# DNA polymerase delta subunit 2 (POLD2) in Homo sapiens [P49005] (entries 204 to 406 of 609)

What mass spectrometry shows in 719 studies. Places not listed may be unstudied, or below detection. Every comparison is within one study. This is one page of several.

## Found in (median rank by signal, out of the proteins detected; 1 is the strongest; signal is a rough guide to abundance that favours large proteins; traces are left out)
Mast97 cells: no. 3100 of 8700 (1 study)
LS180 cells: no. 3500 of 11000 (1 study)
MNT-1 cells: no. 2500 of 5800 (2 studies, 1300 to 3800)
A549 cells (Homo sapiens with Simian adenovirus Y25 with Severe acute respiratory syndrome coronavirus 2): no. 2700 of 6400 (1 study)
CD8+ CAR-T cells: no. 2700 of 6400 (1 study)
KM12 cells: no. 2500 of 5500 (2 studies, 2200 to 2700)
SIG-M5 cells: no. 2500 of 5800 (1 study)
U-87 MG cells: no. 3000 of 7900 (2 studies, 2900 to 3100)
gastric cancer cell lines: no. 2900 of 7500 (1 study)
OCI-AML3 cells: no. 2200 of 4300 (3 studies, 1200 to 2400)
HCT-15 cells: no. 2500 of 5400 (1 study)
hematopoietic stem cells: no. 2000 of 3500 (1 study)
Capan-2 cells: no. 2400 of 4900 (1 study)
JHOC-5 cells: no. 2800 of 6900 (2 studies, 1700 to 3900)
Caco-2 cells: no. 2500 of 5700 (4 studies, 950 to 3400)
AML cells: no. 2600 of 5800 (4 studies, 1700 to 3700)
HFFF-TERT fibroblasts: no. 2800 of 6900 (2 studies, 2700 to 2900)
RD cells: no. 3000 of 7700 (2 studies, 2600 to 3400)
PC-3 cells: no. 2700 of 6400 (9 studies, middle half 2400 to 2800)
HFFF-TERT fibroblasts (Homo sapiens with Vaccinia virus): no. 2800 of 6900 (2 studies, 2700 to 2900)
NCI-H1975 cells: no. 3000 of 7900 (1 study)
LS1034 cells: no. 3000 of 7900 (1 study)
ERα-CALUX cells: no. 2400 of 4700 (1 study)
92-1 cells: no. 1900 of 2900 (1 study)
A1847 cells: no. 2300 of 4400 (1 study)
22Rv1 cells: no. 2600 of 5600 (6 studies, 1500 to 4100)
Caco-2 cells (Homo sapiens with Severe acute respiratory syndrome coronavirus 2): no. 2500 of 5100 (4 studies, 2300 to 2600)
T47D cells: no. 2600 of 5600 (5 studies, 1500 to 4000)
MDA-MB-415 cells: no. 2200 of 4000 (1 study)
MIA PaCa-2 cells: no. 2700 of 6100 (8 studies, middle half 2500 to 3000)
HEL92.1.7 cells: no. 2700 of 5800 (1 study)
1BR3-hTERT cells: no. 3000 of 7400 (1 study)
CD8+ T cells: no. 1900 of 2900 (1 study)
HMEC-1 cells: no. 2000 of 3300 (1 study)
pancreatic cancer cells: no. 3000 of 7000 (2 studies, 2400 to 3500)
A549-ACE2 cells: no. 2700 of 5700 (3 studies, 2400 to 3600)
GAMG cells: no. 3000 of 7000 (2 studies, 2200 to 3700)
SQ20B cells: no. 2000 of 3200 (1 study)
peripheral blood leukemia cells: no. 2700 of 5600 (3 studies, 2100 to 2800)
DLD-1 cells: no. 2400 of 4600 (7 studies, 1300 to 3300)
SaOS-2 cells: no. 3000 of 7000 (1 study)
LM2 cells: no. 3100 of 7400 (1 study)
KCNR cells: no. 3300 of 8700 (1 study)
HEK293T cells (Homo sapiens with Severe acute respiratory syndrome coronavirus 2): no. 2600 of 5200 (1 study)
skin fibroblasts: no. 2900 of 6700 (2 studies, 2800 to 3100)
CaOV3 cells: no. 2500 of 5000 (1 study)
A375 cells: no. 2800 of 6000 (13 studies, middle half 2400 to 3100)
AML blasts: no. 2700 of 5800 (2 studies)
MCF7 and T47D cells: no. 3100 of 7400 (1 study)
giant cell tumor of bone cells: no. 3000 of 7000 (1 study)
ChiPS4 cells: no. 2200 of 3900 (1 study)
ACHN cells: no. 2100 of 3400 (1 study)
T2 cells: no. 2500 of 4700 (1 study)
LNCaP cells: no. 2900 of 6400 (4 studies, 2700 to 3300)
stem cell-derived cerebral organoids: no. 2700 of 5600 (1 study)
fibroblasts (Homo sapiens with human cytomegalovirus): no. 3000 of 6600 (1 study)
UT-7 cells: no. 2800 of 5900 (1 study)
glioblastoma cells: no. 2900 of 6400 (5 studies, 2100 to 6500)
BT-474 cells: no. 2800 of 5800 (4 studies, 2200 to 3100)
acute myeloid leukemia cells: no. 2400 of 4300 (1 study)
BxPC-3 cells: no. 2100 of 3400 (2 studies)
SW48 cells: no. 2100 of 3400 (1 study)
ovarian tumor: no. 3300 of 8100 (2 studies, 3100 to 3500)
SK-N-BE(2) cells (Homo sapiens with Human alphaherpesvirus 3): no. 2700 of 5600 (1 study)
stem cell-derived islets: no. 2500 of 4700 (1 study)
A549-ACE2 cells (Homo sapiens with Severe acute respiratory syndrome coronavirus 2): no. 2800 of 5700 (3 studies, 2600 to 3600)
skin tumor: no. 3000 of 6500 (1 study)
NCI-H292 cells: no. 2900 of 6000 (1 study)
TEX cells: no. 3100 of 6800 (1 study)
lentoid bodies: no. 3500 of 8700 (1 study)
prostate tumor orthograft (Homo sapiens with Mus musculus): no. 2000 of 3000 (1 study)
Caki-1 cells: no. 2200 of 3400 (1 study)
KM12C cells: no. 3100 of 6800 (1 study)
prostate cancer organoids: no. 3200 of 7100 (1 study)
BE(2)-C cells: no. 2800 of 5400 (2 studies, 2200 to 3400)
MAST109 cells: no. 3500 of 8700 (1 study)
brain endothelial cells: no. 3500 of 8500 (1 study)
SKOV3-IP1 cells: no. 3000 of 6300 (1 study)
fibroblasts: no. 3100 of 6800 (5 studies, 2700 to 4300)
AsPC-1 cells: no. 2800 of 5300 (2 studies, 1900 to 3600)
liver sinusoidal endothelial cells: no. 3100 of 6800 (1 study)
JSQ-3 cells: no. 2200 of 3300 (1 study)
CD4+ CAR-T cells: no. 2700 of 5100 (1 study)
cultured breast cell line: no. 3200 of 6900 (1 study)
OMM2.3 cells: no. 2200 of 3300 (1 study)
SK-MEL-2 cells: no. 3100 of 6600 (1 study)
SEM cells: no. 3500 of 8100 (1 study)
HPAF-II cells: no. 2700 of 4900 (1 study)
KURAMOCHI cells: no. 2700 of 5100 (1 study)
HCT116 cells: no. 3100 of 6300 (21 studies, middle half 2800 to 3500)
Huh7 cells (Homo sapiens with Severe acute respiratory syndrome coronavirus 2): no. 3000 of 5900 (2 studies, 2700 to 3300)
HBEC3-KT cells: no. 2600 of 4600 (1 study)
SW1463 cells: no. 3600 of 8600 (1 study)
double-positive cells: no. 2900 of 5800 (1 study)
HT-1080 cells: no. 3200 of 6600 (4 studies, 2900 to 3800)
NCI-H2030 cells: no. 2900 of 5600 (2 studies, 2500 to 3400)
DKFZ-BT66 cells: no. 3000 of 5700 (1 study)
BT40 cells: no. 2700 of 4600 (1 study)
DKFZ-BT40 cells: no. 3000 of 5600 (1 study)
MEG-01 cells: no. 3400 of 7400 (1 study)
iPSC-derived cardiomyocyte differentiation culture: no. 2600 of 4400 (1 study)
Huh7 xenograft tumor (Homo sapiens with Mus musculus): no. 2600 of 4400 (1 study)
hESC-derived organoids: no. 3400 of 7200 (1 study)
RKO cells: no. 3200 of 6500 (6 studies, 2400 to 4500)
hTERT RPE-1 cells: no. 3500 of 7800 (2 studies, 3400 to 3600)
osteosarcoma cells: no. 3400 of 7100 (1 study)
Panc 10.05 cells: no. 2900 of 5500 (1 study)
glioblastoma stem cells: no. 2300 of 3400 (1 study)
MEL202 R625G-DEG cells: no. 3600 of 7900 (1 study)
Panc-1 cells: no. 3200 of 6600 (5 studies, 2700 to 3800)
RPTEC/TERT1 cells: no. 2500 of 4000 (1 study)
peripheral blood leukocytes: no. 2600 of 4100 (1 study)
SK-OV-3 cells: no. 2800 of 4900 (2 studies, 2600 to 3000)
GP2d cells: no. 3200 of 6200 (1 study)
A549 cells (Homo sapiens with Severe acute respiratory syndrome coronavirus 2): no. 2700 of 4500 (3 studies, 2300 to 3700)
tonsil: no. 2900 of 5000 (1 study)
Hs 578T cells: no. 3000 of 5600 (2 studies, 2400 to 3700)
fibroblasts (Homo sapiens with Murine respirovirus): no. 3500 of 7300 (1 study)
BT-20 cells: no. 3700 of 8100 (1 study)
K029A cells: no. 3300 of 6600 (1 study)
SH-SY5Y cells: no. 3500 of 7500 (11 studies, middle half 3300 to 3800)
Burkitt lymphoma tumor: no. 2800 of 4900 (1 study)
N/TERT keratinocytes: no. 2800 of 4700 (1 study)
ARPE-19 cells: no. 3300 of 6600 (2 studies, 2800 to 3800)
HCC1937 cells: no. 2600 of 4100 (1 study)
Huh7 cells: no. 3600 of 7600 (7 studies, 1500 to 4700)
MDA-MB-231-LM2 cells: no. 3100 of 5600 (1 study)
Calu-3 cells: no. 3600 of 7400 (2 studies, 2800 to 4300)
colorectal cancer organoids: no. 3300 of 6400 (1 study)
AGS cells: no. 3300 of 6400 (2 studies, 3200 to 3400)
SET-2 cells: no. 3200 of 5900 (1 study)
A-498 cells: no. 3600 of 7400 (1 study)
143B cells: no. 2800 of 4500 (1 study)
kidney organoids: no. 2600 of 3800 (2 studies, 2300 to 2900)
iPSC-derived neuronal cells: no. 3600 of 7600 (1 study)
MCF10A cells: no. 3600 of 7400 (3 studies, 3500 to 4700)
colorectal tumor: no. 3800 of 8000 (2 studies, 3300 to 4200)
OVCAR-3 cells: no. 3900 of 8700 (2 studies, 3300 to 4500)
LS174T cells: no. 2900 of 4700 (2 studies, 2400 to 3400)
RPE-1 cells: no. 2800 of 4600 (1 study)
C-28/I2 cells: no. 2600 of 3800 (1 study)
JJN-3 cells: no. 3900 of 8400 (1 study)
peripheral blood mononuclear cells: no. 3300 of 5900 (2 studies, 2200 to 4400)
vertebra bone marrow: no. 3100 of 5400 (1 study)
testis: no. 3200 of 5700 (1 study)
neurons: no. 3300 of 5800 (1 study)
SK-MEL-28 cells: no. 4500 of 11000 (1 study)
HFFF-TERT fibroblasts (Homo sapiens with Human betaherpesvirus 5): no. 3800 of 7800 (1 study)
colorectal adenoma: no. 3100 of 5200 (2 studies, 3000 to 3200)
TIG-3 cells: no. 3500 of 6700 (1 study)
embryoid bodies: no. 3700 of 7200 (1 study)
low-grade serous ovarian carcinoma cell lines: no. 3200 of 5500 (1 study)
fibroblasts (Homo sapiens with Human betaherpesvirus 5): no. 3600 of 6900 (1 study)
bronchoalveolar lavage fluid: no. 3000 of 4600 (1 study)
iPSC-derived neurons: no. 3800 of 7500 (4 studies, 2400 to 5800)
kidney endothelial cells: no. 4100 of 8500 (1 study)
diffuse intrinsic pontine glioma cells: no. 2800 of 4100 (1 study)
BT-549 cells: no. 3700 of 7000 (3 studies, 2200 to 4200)
SK-BR-3 cells: no. 3300 of 5700 (2 studies, 2800 to 3900)
SK-MEL-239 cells: no. 3000 of 4700 (1 study)
GSC456 glioblastoma stem cells: no. 3700 of 7000 (1 study)
HUVEC: no. 4100 of 8500 (3 studies, 3700 to 5000)
HPNE cells: no. 3100 of 4900 (1 study)
bone marrow mesenchymal stem cells: no. 3800 of 7100 (1 study)
OVCAR-8 cells: no. 3600 of 6300 (2 studies, 3400 to 3800)
aortic endothelial cells: no. 4200 of 8600 (1 study)
HPAC cells: no. 3600 of 6100 (1 study)
THP-1 macrophages: no. 3400 of 5500 (4 studies, 2900 to 4200)
lung endothelial cells: no. 4200 of 8500 (1 study)
HepG2 cells: no. 4100 of 7800 (12 studies, middle half 3300 to 4300)
jejunal mucosa: no. 3700 of 6400 (1 study)
pelvis bone marrow: no. 3400 of 5500 (1 study)
Huh7 cells (Homo sapiens with SARS coronavirus): no. 3700 of 6500 (1 study)
Ewing sarcoma xenograft tumors (Homo sapiens with Mus musculus): no. 3500 of 5600 (1 study)
A549-hACE2 cells (Homo sapiens with Severe acute respiratory syndrome coronavirus 2): no. 3800 of 6700 (1 study)
DAOY cells: no. 3600 of 5900 (2 studies, 2400 to 4800)
osteoblasts: no. 3900 of 7100 (1 study)
EGI-1 cells: no. 3600 of 5800 (1 study)
breast tumor: no. 3200 of 4600 (3 studies, 2700 to 3400)
LPS141 cells: no. 3800 of 6600 (1 study)
Calu-3 cells (Homo sapiens with Severe acute respiratory syndrome coronavirus 2): no. 4100 of 7400 (3 studies, 2800 to 4400)
lung: no. 4700 of 9800 (2 studies, 3800 to 5600)
HEL cells: no. 3500 of 5500 (1 study)
A549-hACE2 cells: no. 3900 of 6700 (1 study)
induced neurons: no. 4200 of 7600 (3 studies, 4200 to 5000)
WM239A cells: no. 4100 of 7200 (1 study)
cancer-associated fibroblasts: no. 3900 of 6700 (2 studies, 3600 to 4300)
A375R cells: no. 3600 of 5600 (1 study)
PSN1 cells: no. 4500 of 8900 (1 study)
A549-ACE2 cells (Homo sapiens with Severe acute respiratory syndrome-related coronavirus): no. 3600 of 5700 (1 study)
ovarian clear cell carcinoma cells: no. 3800 of 6100 (1 study)
mesenchymal stem cells: no. 4100 of 7200 (2 studies, 3600 to 4600)
KM12L4a cells: no. 3700 of 5600 (1 study)
choroid plexus organoids: no. 3900 of 6300 (1 study)
TT cells: no. 4400 of 8100 (1 study)
iPSC-derived microglia: no. 4000 of 6500 (1 study)
THP-1 macrophages (Homo sapiens with Vaccinia virus): no. 4300 of 7200 (1 study)
brain microvascular endothelial cells: no. 4200 of 6500 (2 studies, 3300 to 5100)
iPSC-derived neural cells: no. 4800 of 8300 (1 study)
umbilical vein endothelial cells: no. 4300 of 6500 (1 study)
pancreas: no. 4200 of 6400 (1 study)
midbrain organoids: no. 4200 of 6300 (1 study)
NCI-H929 cells: no. 5000 of 8500 (1 study)